== Leaf proteome response to low nitrogen in the nitrogen-inefficient popcorn maize line L80 ==

Inbred line L80 of popcorn maize (Zea mays everta) has low nitrogen use efficiency. Plants were grown with 10% versus 100% of the standard nitrogen supply, and leaves were collected at the V6 stage. Proteins were quantified by label-free mass spectrometry.

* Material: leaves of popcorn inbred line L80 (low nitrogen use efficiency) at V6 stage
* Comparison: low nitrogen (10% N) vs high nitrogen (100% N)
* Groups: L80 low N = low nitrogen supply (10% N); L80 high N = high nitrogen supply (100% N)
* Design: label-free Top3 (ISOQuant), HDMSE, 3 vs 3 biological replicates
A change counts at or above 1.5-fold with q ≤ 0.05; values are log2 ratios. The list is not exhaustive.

Of 1222 proteins compared, 45 were higher and 71 lower in “L80 low N” than in “L80 high N”.

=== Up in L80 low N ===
id	name	log2_ratio	same_direction_in
LOC100383137	Plasma membrane ATPase	+2.0	3/3
LOC100216803	Putative quinone-oxidoreductase homolog chloroplastic	+1.4	3/3
LOC100279499	Subtilisin-like protease SBT1.9	+1.3	3/3
LOC123689090	Peroxidase	+1.3	3/3
LOC100279513	transketolase	+1.2	3/3
LOC541902	Glucose-1-phosphate adenylyltransferase	+1.1	3/3
LOC100276346	Gut esterase 1	+1.0	3/3
LOC542765	Ypt homolog3	+0.9	3/3
ZEAMMB73_Zm00001d019635	Actin-7	+0.9	3/3
LOC100284083	Putative plastid-lipid-associated protein 2 chloroplastic	+0.9	3/3
LOC100282236	Gamma aminobutyrate transaminase 3, chloroplastic-like	+0.8	3/3
A0A804MWC7	Actin	+0.8	3/3
LOC103634830	Glutathione hydrolase	+0.8	3/3
GAPC3	Glyceraldehyde-3-phosphate dehydrogenase 3, cytosolic	+0.8	3/3
LOC100284812	GrpE protein homolog	+0.8	3/3
LOC100284598	Malic enzyme	+0.8	3/3
A0A804PC17	Saposin B-type domain-containing protein	+0.8	3/3
LOC100284590	Patellin-3-like	+0.8	3/3
A0A804PFK1	Proteasome subunit beta	+0.8	3/3
LOC100274585	Dirigent protein	+0.8	3/3
LOC100273396	Actin-7	+0.8	3/3
LOC100281366	Violaxanthin de-epoxidase	+0.7	3/3
LOC100037827	Chloroplast post-illumination chlorophyll fluorescence increase protein	+0.7	3/3
LOC100276924	Metallo-hydrolase/oxidoreductase superfamily protein	+0.7	3/3
LOC100217188	Heat shock 70 kDa protein 14	+0.7	3/3
LOC100191614	Pyruvate kinase	+0.7	3/3
LOC100272554	Protease Do-like 8, chloroplastic	+0.7	3/3
LOC103641409	Beta-glucosidase 17	+0.7	3/3
LOC100284045	Thioredoxin reductase	+0.7	3/3
LOC542414	Beta-glucosidase	+0.7	3/3
LOC100276033	ACT domain-containing protein ACR	+0.7	3/3
A0A804RQH4	Phosphoenolpyruvate carboxylase	+0.7	3/3
LOC100281592	Glucose-6-phosphate isomerase	+0.6	3/3
LOC100279149	alanine transaminase	+0.6	3/3
GO1	Glycolate oxidase 1	+0.6	3/3
A0A804QVR8	Clp R domain-containing protein	+0.6	3/3
LOC100283015	S-methyl-5-thioribose kinase	+0.6	3/3
LOC100281757	Carboxypeptidase	+0.6	3/3

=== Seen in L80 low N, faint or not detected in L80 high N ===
gene_or_accession	description	replicates_detected
A0A804NUM1	Ribulose bisphosphate carboxylase large chain	3/3
A0A804LIG8	Iso_dh domain-containing protein	3/3
LOC103630689	threonine synthase	3/3
LOC100274186	Haloacid dehalogenase-like hydrolase domain-containing protein	3/3
LOC100279759	Actin-related protein 4	3/3
LOC103645817	Ribulose bisphosphate carboxylase/oxygenase activase, chloroplastic	3/3
A0A804QJ31	Actin-related protein 8	3/3

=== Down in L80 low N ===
gene	description	log2_ratio	same_direction_in
LOC100194289	60S ribosomal protein L32	-2.2	2/2
A0A804UNF4	Nudix hydrolase domain-containing protein	-2.0	3/3
LOC541990	glutathione transferase	-1.7	3/3
ZEAMMB73_Zm00001d031657	Purple acid phosphatase	-1.6	3/3
A0A804RPL0	Ribulose bisphosphate carboxylase large chain	-1.6	3/3
LOC100282037	PsbP domain-containing protein	-1.5	3/3
LOC732840	30S ribosomal protein S9, chloroplastic	-1.4	3/3
LOC103625729	DPP6 N-terminal domain-like protein	-1.4	3/3
P49237	Glucan endo-1,3-beta-glucosidase, acidic isoform	-1.4	3/3
LOC100280177	30S ribosomal protein S8, chloroplastic	-1.3	3/3
LOC103643054	peptidylprolyl isomerase	-1.3	3/3
DHAR3	Dehydroascorbate reductase	-1.3	3/3
A0A804PJS0	HMA domain-containing protein	-1.2	3/3
LOC100381602	Nucleoside diphosphate kinase	-1.2	3/3
LOC100282076	Lichenase-2	-1.2	3/3
LOC732841	Mg-protoporphyrin IX chelatase	-1.2	3/3
LOC100285887	L-ascorbate peroxidase	-1.2	3/3
LOC100278234	Glyceraldehyde-3-phosphate dehydrogenase A	-1.2	3/3
ZEAMMB73_Zm00001d022513	Elongation factor 1-beta	-1.2	3/3
LOC100216899	50S ribosomal protein L31	-1.1	3/3
LOC103629356	Plastocyanin	-1.1	3/3
TUBB1	Tubulin beta-1 chain	-1.0	3/3
LOC541983	Polyamine oxidase1	-1.0	3/3
LOC100216722	Cysteine synthase	-1.0	3/3
LOC541911	6-phosphofructo-2-kinase/fructose-26-bisphosphatase	-1.0	3/3
LOC100278417	Thioredoxin X	-1.0	3/3
LOC100281127	Structural molecule	-1.0	3/3
LOC100194286	ATP-dependent Clp protease proteolytic subunit	-1.0	3/3
LOC100193269	40S ribosomal protein S7	-1.0	3/3
LOC100283907	Ribosomal protein	-1.0	3/3
LOC100283751	Thylakoid lumenal 16.5 kDa protein chloroplastic	-1.0	3/3
LOC107303346	Phospholipase A1-Igamma1 chloroplastic	-1.0	3/3
LOC100273120	Oxygen evolving enhancer protein 3 containing protein	-1.0	3/3
NNR1	Nitrate reductase	-1.0	3/3
LOC100284052	Delta-aminolevulinic acid dehydratase	-1.0	3/3
LOC100284899	Multiple organellar RNA editing factor 9 chloroplastic	-1.0	3/3
rps3	Small ribosomal subunit protein uS3c	-0.9	3/3
LOC103636567	Chaperone protein ClpB3 chloroplastic	-0.9	3/3
LOC100285173	50S ribosomal protein L11	-0.9	3/3
LOC103631462	Plasma membrane ATPase	-0.8	3/3
LOC100285440	ThiC-associated domain-containing protein	-0.8	3/3
LOC100273459	Electron carrier/ electron transporter/ iron ion binding protein	-0.8	3/3
LOC100283790	Nucleoside diphosphate kinase	-0.8	3/3
rpl14	Large ribosomal subunit protein uL14c	-0.8	3/3
LOC100281904	Stem 28 kDa glycoprotein	-0.8	3/3
LOC103634474	PsbP domain-containing protein	-0.8	3/3
LOC100280321	Cysteine synthase	-0.8	3/3
rpl2-A	Large ribosomal subunit protein uL2cz/uL2cy	-0.8	3/3
LOC100280771	60S ribosomal protein L23a	-0.8	3/3
LOC100191900	Glyceraldehyde-3-phosphate dehydrogenase	-0.8	3/3
LOC103647735	Oxygen-evolving enhancer protein 3-2, chloroplastic	-0.8	3/3
LOC100283392	Glutaredoxin-dependent peroxiredoxin	-0.8	3/3
LOC100272371	Isocitrate dehydrogenase	-0.7	3/3
LOC100282980	RRM domain-containing protein	-0.7	3/3
psbD	Photosystem II D2 protein	-0.7	3/3
LOC100282171	50S ribosomal protein L6 chloroplastic	-0.7	3/3
LOC732785	PDK regulatory protein1	-0.7	3/3
Q7SIC9	Transketolase, chloroplastic	-0.7	3/3
LOX10	Lipoxygenase	-0.7	3/3
LOC100194054	Thylakoid lumenal 17.4 kDa protein chloroplastic	-0.7	3/3
ZEAMMB73_Zm00001d054043	Binding protein homolog2	-0.7	3/3
LOC100384708	phosphoenolpyruvate carboxylase	-0.7	3/3
LOC100282970	Putative alcohol dehydrogenase superfamily protein	-0.7	3/3
LOC100191681	60S ribosomal protein L2	-0.7	3/3
LOC100283397	threonine synthase	-0.6	3/3
LOC100272927	inorganic diphosphatase	-0.6	3/3
LOC100279565	Pyruvate phosphate dikinase regulatory protein 2	-0.6	3/3
LOC103641883	Elongation factor G, chloroplastic	-0.6	3/3
LOC100281329	50S ribosomal protein L5, chloroplastic	-0.6	3/3
LOC100272847	At4g15545-like C-terminal domain-containing protein	-0.6	3/3

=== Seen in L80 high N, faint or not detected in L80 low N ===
gene_or_accession	name	replicates_detected
A0A804UF37	Ribonuclease T(2)	3/3

Ribosomal proteins from both the cytosol and the chloroplast, including L32, S9, S8 and S7, are among the decreased proteins. Violaxanthin de-epoxidase, part of the xanthophyll cycle that dissipates excess light energy, increases modestly. Separate database entries for Rubisco large chain move in opposite directions, so changes in single entries of highly similar proteins should be read with care.